AFP (Alpha-fetoprotein) in Bos taurus

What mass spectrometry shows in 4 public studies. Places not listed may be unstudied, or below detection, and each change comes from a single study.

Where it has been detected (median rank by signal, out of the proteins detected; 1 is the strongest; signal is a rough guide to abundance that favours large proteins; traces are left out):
  blood serum; #10 of 400 (1 study)
  milk; #31 of 400 (1 study)

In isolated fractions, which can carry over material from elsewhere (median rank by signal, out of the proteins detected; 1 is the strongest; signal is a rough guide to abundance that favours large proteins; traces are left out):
  fetal bovine serum, small extracellular vesicles; #8 of 800 (1 study)
  blood serum, filter-retained particles; #17 of 1100 (1 study)

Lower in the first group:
  heat inactivation after EV depletion vs heat inactivation before EV depletion — small extracellular vesicles isolated by ultracentrifugation from foetal bovine serum — 3.2x (n=3)